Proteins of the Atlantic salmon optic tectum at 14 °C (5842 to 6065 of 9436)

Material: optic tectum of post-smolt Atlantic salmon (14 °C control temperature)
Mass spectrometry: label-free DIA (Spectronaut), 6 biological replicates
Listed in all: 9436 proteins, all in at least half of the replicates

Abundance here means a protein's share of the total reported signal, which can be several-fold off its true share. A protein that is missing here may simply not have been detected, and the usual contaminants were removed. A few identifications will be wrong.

5842. LOC106594631 – Exportin-T | 10 ppm
5843. LOC106576082 – protein-tyrosine-phosphatase | 10 ppm
5844. sec16a – Protein transport protein sec16 | 10 ppm
5845. LOC106608764 – DnaJ homolog subfamily C member 3-like | 10 ppm
5846. LOC106567489 – BTB/POZ domain-containing protein KCTD16-like | 10 ppm
5847. SH3L1 – SH3 domain-binding glutamic acid-rich-like protein | 10 ppm
5848. LOC106562387 – Ubiquitin carboxyl-terminal hydrolase CYLD | 10 ppm
5849. LOC106568134 – Dematin-like isoform X1 | 10 ppm
5850. exosc9 – Exosome complex component RRP45 | 10 ppm
5851. LOC106584593 – protein-tyrosine-phosphatase | 10 ppm
5852. LOC106594038 – non-specific serine/threonine protein kinase | 10 ppm
5853. LOC106570844 – Aminopeptidase | 10 ppm
5854. LOC106569365 – Complement C3-like isoform X1 | 10 ppm
5855. LOC106606516 – Glycerophosphodiester phosphodiesterase 1-like | 10 ppm
5856. LOC106601329 – non-specific serine/threonine protein kinase | 10 ppm
5857. LOC106588782 – Arsenite methyltransferase | 10 ppm
5858. LOC106565464 – RNA-binding motif, single-stranded-interacting protein 2-like isoform X1 | 10 ppm
5859. LOC106561827 – Golgi phosphoprotein 3-like | 10 ppm
5860. RT18B – 28S ribosomal protein S18b, mitochondrial | 10 ppm
5861. GEMI2 – Gem-associated protein 2 | 10 ppm
5862. mx2 – Mx1 protein | 10 ppm
5863. LOC106611888 – E3 ubiquitin protein ligase | 10 ppm
5864. shpk – Sedoheptulokinase isoform X1 | 10 ppm
5865. LOC106607970 – Sorting nexin-3-like | 10 ppm
5866. LOC106597747 – Voltage-dependent L-type calcium channel subunit alpha-1C-like | 10 ppm
5867. LOC106581879 – phosphatidylinositol-3,4-bisphosphate 4-phosphatase | 10 ppm
5868. LOC106566627 – Arf-GAP with SH3 domain, ANK repeat and PH domain-containing protein 2-like isoform X1 | 10 ppm
5869. LOC106585953 – WD repeat and FYVE domain-containing protein 3-like | 10 ppm
5870. LOC106577623 – protein-tyrosine-phosphatase | 10 ppm
5871. LOC106606044 – Non-syndromic hearing impairment protein 5-like | 10 ppm
5872. LOC106563992 – Glutamate receptor | 10 ppm
5873. LOC106566941 – Mitochondrial carrier homolog 1-like isoform X1 | 10 ppm
5874. LOC106580048 – Mothers against decapentaplegic homolog | 10 ppm
5875. LOC106604770 – Tubulin--tyrosine ligase-like isoform X1 | 10 ppm
5876. LOC106562374 – BTB/POZ domain-containing protein kctd15 isoform X1 | 10 ppm
5877. LOC106591823 – Acetyl-coenzyme A synthetase, cytoplasmic-like | 10 ppm
5878. LOC106574258 – Chloride channel protein | 10 ppm
5879. LOC106576017 – ATP-dependent DNA helicase | 10 ppm
5880. ryr1 – Ryanodine receptor 1 isoform X1 | 10 ppm
5881. tm7sf2 – Delta(14)-sterol reductase | 10 ppm
5882. vrk3 – Serine/threonine-protein kinase VRK3 isoform X1 | 10 ppm
5883. LOC106612640 – Ribosomal protein S6 kinase | 10 ppm
5884. LOC106578995 – MMS19 nucleotide excision repair protein | 10 ppm
5885. LOC106562689 – LRP chaperone MESD | 10 ppm
5886. LOC106567395 – Beta-glucuronidase-like | 10 ppm
5887. LOC106596082 – Casein kinase I isoform delta-like | 10 ppm
5888. LOC106613896 – FAS-associated factor 1-like isoform X1 | 10 ppm
5889. LOC106589438 – Protein quaking-A-like | 10 ppm
5890. LOC106580504 – Protein DEK-like isoform X1 | 10 ppm
5891. RPN1 – Dolichyl-diphosphooligosaccharide--protein glycosyltransferase subunit 1 | 10 ppm
5892. LOC106563186 – RNA-binding protein EWS-like isoform X1 | 10 ppm
5893. LOC106568584 – Paralemmin-2-like | 10 ppm
5894. LOC106578491 – Calponin | 10 ppm
5895. LOC106601124 – Protein tweety homolog | 10 ppm
5896. pelo – Protein pelota homolog | 10 ppm
5897. LOC106574405 – Ras-related protein Rab-9A-like | 10 ppm
5898. 7B2 – Neuroendocrine protein 7B2 | 10 ppm
5899. LOC106586922 – DnaJ homolog subfamily B member 6-like | 10 ppm
5900. suds3 – Sin3 histone deacetylase corepressor complex component SDS3 isoform X1 | 10 ppm
5901. LOC106579759 – Glycogenin-1-like | 10 ppm
5902. rbm25 – RNA-binding protein 25 isoform X1 | 10 ppm
5903. LOC106603334 – Plastin-3 | 10 ppm
5904. LOC106600890 – Cathepsin D | 10 ppm
5905. snx5 – Sorting nexin | 10 ppm
5906. LOC106611719 – Ensconsin-like isoform X1 | 10 ppm
5907. LOC106590176 – Retinoic acid receptor responder protein 2 | 10 ppm
5908. LOC100380627 – Neuronal pentraxin-1 | 10 ppm
5909. rock2 – non-specific serine/threonine protein kinase | 10 ppm
5910. atl1 – Atlastin-1 | 10 ppm
5911. ylpm1 – YLP motif-containing protein 1 | 10 ppm
5912. ap4e1 – AP-4 complex subunit epsilon-1 isoform X1 | 10 ppm
5913. LOC106586420 – Sterol 26-hydroxylase, mitochondrial-like | 10 ppm
5914. LOC106582818 – Protein argonaute-1 isoform X1 | 10 ppm
5915. LOC106577896 – AP-1 complex subunit sigma-1A-like isoform X1 | 10 ppm
5916. LOC106613295 – Annexin | 10 ppm
5917. fam160b1 – Protein FAM160B1 | 10 ppm
5918. plcg1 – 1-phosphatidylinositol 4,5-bisphosphate phosphodiesterase gamma | 10 ppm
5919. LOC106574268 – Neuroligin-4, X-linked-like isoform X1 | 10 ppm
5920. gskip – GSK3-beta interaction protein | 10 ppm
5921. LOC106568684 – Disks large homolog 1-like isoform X1 | 10 ppm
5922. LOC106603442 – Uncharacterized protein isoform X1 | 10 ppm
5923. LOC106611269 – Calmin-like isoform X1 | 10 ppm
5924. LOC106598504 – Plasminogen activator inhibitor 1 RNA-binding protein-like isoform X1 | 10 ppm
5925. GMFG – Glia maturation factor | 10 ppm
5926. LOC106572869 – Heat shock 70 kDa protein-like | 10 ppm
5927. LOC106591141 – EH domain-binding protein 1-like | 10 ppm
5928. LOC106574496 – Amino-terminal enhancer of split-like isoform X2 | 10 ppm
5929. LOC106580083 – Protein prune homolog 2 | 10 ppm
5930. LOC106577523 – Metastasis-associated protein MTA2-like isoform X1 | 10 ppm
5931. LOC106567662 – Syntaxin-1A isoform X1 | 10 ppm
5932. LOC106587183 – Glycine cleavage system H protein | 10 ppm
5933. LOC106590502 – MAP7 domain-containing protein 2-like | 10 ppm
5934. LOC106567855 – Rho-related GTP-binding protein RhoG-like | 10 ppm
5935. LOC106570619 – Calcium-binding mitochondrial carrier protein SCaMC-2 isoform X1 | 10 ppm
5936. LOC106570380 – Succinate dehydrogenase [ubiquinone] flavoprotein subunit, mitochondrial | 10 ppm
5937. LOC106576653 – Glutamate receptor-interacting protein 1-like | 10 ppm
5938. LOC106565968 – Phenylalanine--tRNA ligase, mitochondrial-like | 10 ppm
5939. LOC106561002 – Mixed lineage kinase domain-like protein | 10 ppm
5940. LOC106584321 – Oxysterol-binding protein | 10 ppm
5941. dph6 – Diphthine--ammonia ligase | 10 ppm
5942. LOC106563845 – dolichyl-phosphate beta-glucosyltransferase | 10 ppm
5943. PM14 – Pre-mRNA branch site protein p14 | 10 ppm
5944. k6pp – ATP-dependent 6-phosphofructokinase | 10 ppm
5945. LOC106607439 – Parvalbumin | 10 ppm
5946. LOC106560994 – Protein MON2 homolog | 10 ppm
5947. CART – Cocaine- and amphetamine-regulated transcript precursor | 10 ppm
5948. SDF2L – Stromal cell-derived factor 2-like protein 1 | 10 ppm
5949. LOC106601014 – 5'-nucleotidase | 10 ppm
5950. LOC106570636 – Cysteine and histidine-rich protein 1-like isoform X1 | 10 ppm
5951. PCBP2 – Poly(RC)-binding protein 2 | 10 ppm
5952. LOC106584631 – Phosphatidylinositol 4-phosphate 3-kinase C2 domain-containing subunit alpha-like | 10 ppm
5953. LOC106584436 – Methyl-CpG-binding domain protein 3-like isoform X1 | 10 ppm
5954. LOC106561906 – Retinaldehyde-binding protein 1-like | 10 ppm
5955. LOC106577552 – Macrophage-capping protein-like isoform X1 | 10 ppm
5956. LOC106586139 – Complement C3-like | 10 ppm
5957. LOC106561157 – Ras-specific guanine nucleotide-releasing factor 2-like | 10 ppm
5958. LOC106591760 – Protrudin | 10 ppm
5959. LOC106565964 – Kazrin-like isoform X1 | 10 ppm
5960. LOC106588710 – Ankyrin repeat and MYND domain-containing protein 2-like | 10 ppm
5961. smarca4 – Transcription activator BRG1 isoform X1 | 10 ppm
5962. ube4b – Ubiquitin conjugation factor E4 B isoform X1 | 10 ppm
5963. LOC106569531 – Transportin-1-like | 10 ppm
5964. cttnbp2 – Cortactin-binding protein 2 | 10 ppm
5965. LOC106607494 – Insulin-like growth factor 2 mRNA-binding protein 1 isoform X1 | 10 ppm
5966. LOC106609173 – DENN domain-containing protein 11 | 10 ppm
5967. IVD – Isovaleryl-CoA dehydrogenase, mitochondrial | 10 ppm
5968. LOC106613612 – Paralemmin-1-like isoform X1 | 10 ppm
5969. tarbp2 – RISC-loading complex subunit TARBP2 | 10 ppm
5970. TXD12 – Thioredoxin domain-containing protein 12 | 10 ppm
5971. HS2ST – Heparan sulfate 2-O-sulfotransferase 1 | 10 ppm
5972. LOC106579067 – Sulfotransferase | 10 ppm
5973. LOC106609687 – protein-tyrosine-phosphatase | 10 ppm
5974. CRHBP – Corticotropin-releasing factor-binding protein | 10 ppm
5975. LOC106603454 – Cell surface glycoprotein MUC18-like isoform X1 | 10 ppm
5976. LOC106565872 – Membrane-associated guanylate kinase, WW and PDZ domain-containing protein 3-like isoform X1 | 10 ppm
5977. NU107 – Nuclear pore complex protein | 9.9 ppm
5978. LOC106569720 – D-threo-3-hydroxyaspartate dehydratase-like | 9.9 ppm
5979. PPIL1 – Peptidyl-prolyl cis-trans isomerase | 9.9 ppm
5980. LOC106604746 – Rho guanine nucleotide exchange factor 6-like isoform X1 | 9.9 ppm
5981. LOC106611592 – Sorting nexin | 9.9 ppm
5982. LOC106597569 – Protein 4.1 homolog | 9.9 ppm
5983. cssa21h2orf69 – UPF0565 protein C2orf69 homolog isoform X1 | 9.9 ppm
5984. LOC100380868 – RNA uridylyltransferase | 9.9 ppm
5985. LOC106565987 – RNA-binding protein 6-like isoform X1 | 9.9 ppm
5986. LOC106566670 – Dedicator of cytokinesis protein 3-like isoform X1 | 9.9 ppm
5987. ralbp1 – RalA-binding protein 1 | 9.9 ppm
5988. nelfa – Negative elongation factor A | 9.9 ppm
5989. LOC106575446 – Cohesin subunit SA | 9.9 ppm
5990. LOC106612067 – MORC family CW-type zinc finger protein 3-like isoform X1 | 9.9 ppm
5991. LOC106602863 – ATP-binding cassette sub-family G member 4-like | 9.9 ppm
5992. sardh – Sarcosine dehydrogenase, mitochondrial | 9.9 ppm
5993. LOC106580325 – Interleukin enhancer-binding factor 2 homolog | 9.9 ppm
5994. homer1 – Homer protein homolog 1 isoform X1 | 9.9 ppm
5995. LOC106587927 – Immunoglobulin superfamily containing leucine-rich repeat protein 2-like | 9.9 ppm
5996. LOC106565596 – Methyltransferase-like protein 7A | 9.9 ppm
5997. LOC106582109 – Protein dopey-2-like | 9.9 ppm
5998. LOC106594280 – Solute carrier family 35 member G2-like | 9.9 ppm
5999. LOC106569441 – Myosin heavy chain, striated muscle-like isoform X1 | 9.9 ppm
6000. LOC106601739 – Luc7-like protein 3 | 9.9 ppm
6001. LOC106561521 – Asc-type amino acid transporter 1-like isoform X1 | 9.9 ppm
6002. LOC106604696 – Saxitoxin and tetrodotoxin-binding protein 2-like | 9.9 ppm
6003. LOC106578302 – Potassium voltage-gated channel subfamily C member 1-like isoform X1 | 9.9 ppm
6004. LOC106593210 – RNA demethylase ALKBH5 | 9.9 ppm
6005. LOC106612990 – High mobility group nucleosome-binding domain-containing protein 3-like isoform X1 | 9.9 ppm
6006. LOC106588786 – Triple functional domain protein-like | 9.9 ppm
6007. LOC106574433 – Inactive dipeptidyl peptidase 10-like isoform X1 | 9.8 ppm
6008. arsa – Arylsulfatase A | 9.8 ppm
6009. dffa – DNAation factor subunit alpha isoform X1 | 9.8 ppm
6010. LOC106583166 – Protein OSCP1-like isoform X1 | 9.8 ppm
6011. tbc1d5 – TBC1 domain family member 5 isoform X1 | 9.8 ppm
6012. LOC106576572 – Voltage-dependent calcium channel subunit alpha-2/delta-1-like | 9.8 ppm
6013. LOC106608586 – Metastasis-associated protein MTA2-like isoform X1 | 9.8 ppm
6014. LOC106601187 – Protein NLRC3-like | 9.8 ppm
6015. LOC106578501 – Dihydropyrimidine dehydrogenase | 9.8 ppm
6016. uap1l1 – UDP-N-acetylhexosamine pyrophosphorylase-like protein 1 isoform X1 | 9.8 ppm
6017. LOC106583629 – Plexin-B1-like isoform X1 | 9.8 ppm
6018. TXN4A – Thioredoxin-like protein | 9.8 ppm
6019. LOC106588461 – Microtubule-actin cross-linking factor 1-like isoform X1 | 9.8 ppm
6020. LOC106608030 – Golgi resident protein GCP60-like isoform X1 | 9.8 ppm
6021. sptlc1 – Serine palmitoyltransferase 1 isoform X1 | 9.8 ppm
6022. RD23A – UV excision repair protein RAD23 | 9.8 ppm
6023. LOC106593566 – Tripartite motif-containing protein 16-like | 9.8 ppm
6024. LOC106587953 – RBR-type E3 ubiquitin transferase | 9.8 ppm
6025. ypel5 – Protein yippee-like | 9.8 ppm
6026. FBLN1 – Fibulin-1 | 9.8 ppm
6027. LOC106583918 – Ras-related protein R-Ras-like | 9.8 ppm
6028. ACOX3 – Acyl-coenzyme A oxidase | 9.8 ppm
6029. LOC106582013 – SPRY domain-containing protein 7 | 9.8 ppm
6030. LOC106561984 – Thymidine kinase 2, mitochondrial-like | 9.8 ppm
6031. ube4a – Ubiquitin conjugation factor E4 A | 9.8 ppm
6032. LOC106594019 – Multidrug resistance protein 1-like | 9.8 ppm
6033. LOC106570679 – Uncharacterized protein LOC106570679 isoform X1 | 9.8 ppm
6034. LOC106581691 – HECT-type E3 ubiquitin transferase | 9.8 ppm
6035. LOC106606759 – Pyridoxal-dependent decarboxylase domain-containing protein 1-like | 9.8 ppm
6036. gfm2 – Ribosome-releasing factor 2, mitochondrial | 9.8 ppm
6037. LOC106592024 – Ras GTPase-activating protein 3-like | 9.8 ppm
6038. LOC106565822 – Inter-alpha-trypsin inhibitor heavy chain H3-like isoform X1 | 9.8 ppm
6039. LOC106605752 – Brain-specific angiogenesis inhibitor 1-associated protein 2 | 9.7 ppm
6040. LOC106574114 – Protein XRP2 | 9.7 ppm
6041. hace1 – E3 ubiquitin-protein ligase HACE1 isoform X1 | 9.7 ppm
6042. LOC106572842 – Copine-8-like | 9.7 ppm
6043. LOC106610839 – Ryanodine receptor 3-like isoform X1 | 9.7 ppm
6044. CI046 – C9orf46 | 9.7 ppm
6045. LOC106587952 – Proteasome subunit beta | 9.7 ppm
6046. ctif – CBP80/20-dependent translation initiation factor isoform X1 | 9.7 ppm
6047. LOC106562987 – ABC transporter G family member 20-like isoform X1 | 9.7 ppm
6048. LOC106576825 – Phosphatidylinositide phosphatase SAC2-like | 9.7 ppm
6049. UB2R1 – Ubiquitin-conjugating enzyme E2 R1 | 9.7 ppm
6050. LOC106600494 – Methionine aminopeptidase | 9.7 ppm
6051. LOC106589018 – Target of Myb protein 1-like isoform X1 | 9.7 ppm
6052. LOC106569298 – Disabled homolog 1-like isoform X1 | 9.7 ppm
6053. LOC106603934 – Calcium/calmodulin-dependent protein kinase kinase 1-like isoform X1 | 9.7 ppm
6054. SPF30 – Survival of motor neuron-related-splicing factor 30 | 9.7 ppm
6055. IAH1 – Isoamyl acetate-hydrolyzing esterase 1 homolog | 9.7 ppm
6056. LOC106574475 – ELAV-like protein | 9.7 ppm
6057. galk1 – Galactokinase isoform X1 | 9.7 ppm
6058. PHP14 – 14 kDa phosphohistidine phosphatase | 9.7 ppm
6059. LOC106608836 – Mitochondrial inner membrane protein OXA1L-like | 9.7 ppm
6060. LOC106570309 – Glucocorticoid-induced transcript 1 protein-like isoform X1 | 9.7 ppm
6061. LOC106605841 – Solute carrier family 2, facilitated glucose transporter member 1-like isoform X1 | 9.7 ppm
6062. gpr158 – Probable G-protein coupled receptor 158 | 9.7 ppm
6063. LOC106585243 – non-specific serine/threonine protein kinase | 9.7 ppm
6064. LOC106571446 – peptide-methionine (S)-S-oxide reductase | 9.7 ppm
6065. LOC106590025 – Integrin beta | 9.7 ppm